Title: FAR1 Fatty acyl-CoA reductase 1 in Gallus gallus [Q5ZM72]

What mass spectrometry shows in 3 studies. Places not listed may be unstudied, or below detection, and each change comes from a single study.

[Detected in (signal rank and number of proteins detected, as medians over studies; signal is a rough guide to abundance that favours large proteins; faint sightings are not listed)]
- DT40 cells | #2000 of 4100 (1 study)
- midbrain | #3300 of 5800 (1 study)

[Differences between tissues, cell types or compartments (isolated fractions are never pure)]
- migrasomes (collagen) vs cell body — Gallus gallus embryo cells — 1.7x higher (n=3)